## SAMD4B, Sterile alpha motif domain containing 4B, Chlorocebus sabaeus

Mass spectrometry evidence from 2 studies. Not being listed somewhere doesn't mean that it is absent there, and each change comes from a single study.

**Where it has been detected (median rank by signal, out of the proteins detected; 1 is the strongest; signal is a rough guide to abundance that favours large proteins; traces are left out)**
Vero E6 cells (Chlorocebus sabaeus with Severe acute respiratory syndrome coronavirus 2)  rank 2300 of 4300 (1 study)
Vero E6 cells  rank 2800 of 4000 (1 study)
COS-7 cells  rank 5400 of 7900 (1 study)